CHLRE_07g334250v5 SET domain-containing protein, Chlamydomonas reinhardtii

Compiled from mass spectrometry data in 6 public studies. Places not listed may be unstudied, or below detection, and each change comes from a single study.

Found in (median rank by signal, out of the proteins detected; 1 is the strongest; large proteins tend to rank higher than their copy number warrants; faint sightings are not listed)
* cultured cells | rank 3100 of 6200 (4 studies, 1500 to 3500)

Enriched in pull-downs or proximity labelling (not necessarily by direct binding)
* HA-tagged uL5 pull-down (chloramphenicol) vs untagged control pull-down, in anti-HA pull-downs from Chlamydomonas reinhardtii cells: 36x (n=3)
* uL5c-HA pull-down vs untagged control, both at 25 °C, in anti-HA pull-downs of plastid ribosomes (uL5c-HA) from Chlamydomonas reinhardtii CC-1690 cells vs anti-HA pull-downs from Chlamydomonas reinhardtii CC-1690 cells without HA-tagged protein: quantified only in L5-HA 25C (n=3)
* uL5c-HA pull-down vs untagged control, both after 15 min at 40 °C, in anti-HA pull-downs of plastid ribosomes (uL5c-HA) from Chlamydomonas reinhardtii CC-1690 cells vs anti-HA pull-downs from Chlamydomonas reinhardtii CC-1690 cells without HA-tagged protein: quantified only in L5-HA 15 min heat (n=3)
* uL5c-HA pull-down vs untagged control, both after 180 min at 40 °C, in anti-HA pull-downs of plastid ribosomes (uL5c-HA) from Chlamydomonas reinhardtii CC-1690 cells vs anti-HA pull-downs from Chlamydomonas reinhardtii CC-1690 cells without HA-tagged protein: quantified only in L5-HA 180 min heat (n=3)